**Serine/threonine-protein phosphatase (PPP2CB) in Sus scrofa**

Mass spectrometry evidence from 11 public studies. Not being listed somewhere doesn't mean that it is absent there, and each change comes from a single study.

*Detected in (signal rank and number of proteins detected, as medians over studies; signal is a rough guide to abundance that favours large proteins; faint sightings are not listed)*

lung  no. 540 of 6100 (1 study)
skeletal muscle  no. 430 of 3000 (1 study)
breast  no. 540 of 2200 (1 study)
lung lower lobe  no. 660 of 3200 (1 study)
lung upper lobe  no. 640 of 2900 (1 study)
fermented sausage (Sus scrofa with Lactococcus lactis)  no. 550 of 1900 (1 study)
left ventricle  no. 970 of 5000 (1 study)
right ventricle  no. 1000 of 5000 (1 study)
right atrium  no. 1100 of 5200 (1 study)
left atrium  no. 1100 of 5200 (1 study)
heart left ventricle  no. 1000 of 3500 (1 study)
kidney  no. 1400 of 3300 (1 study)
longissimus dorsi muscle  no. 2000 of 5100 (1 study)
pancreatic ductal organoids  no. 3100 of 8300 (1 study)
pancreas  no. 3400 of 6900 (1 study)

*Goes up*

6 months vs 0 months old, large-body Lijiang pigs — longissimus dorsi muscle of large-body Lijiang pigs — 1.6× (n=3)
6 months vs 0 months old, small-body Lijiang pigs — longissimus dorsi muscle of small-body Lijiang pigs — 1.7× (n=3)